Gallus gallus PPP3CA – Serine/threonine-protein phosphatase [A0A1D5P3Y2]

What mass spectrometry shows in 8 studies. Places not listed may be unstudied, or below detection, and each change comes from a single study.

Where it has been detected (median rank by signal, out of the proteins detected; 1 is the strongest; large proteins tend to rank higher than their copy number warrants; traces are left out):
- brain — #200 of 6300 (1 study)
- breast muscle — #550 of 1300 (1 study)
- bursa of Fabricius (Gallus gallus with Reticuloendotheliosis virus) — #1600 of 5600 (1 study)
- chondrogenic micromass culture — #1600 of 5900 (1 study)
- DT40 cells — #2100 of 6100 (1 study)
- midbrain — #3000 of 5800 (1 study)
- liver — #3200 of 5300 (1 study)

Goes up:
- chondrogenic micromass cultures from chicken embryonic limb bud chondroprogenitor cells | day 15 vs day 1 of chondrogenic culture | 1.8x (n=3)
- chondrogenic micromass cultures from chicken embryonic limb bud chondroprogenitor cells | day 6 vs day 1 of chondrogenic culture | 2x (n=3)

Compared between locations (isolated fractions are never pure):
- Gallus gallus embryo cells | migrasomes (trypsin) vs cell body | 1.3x lower (n=2)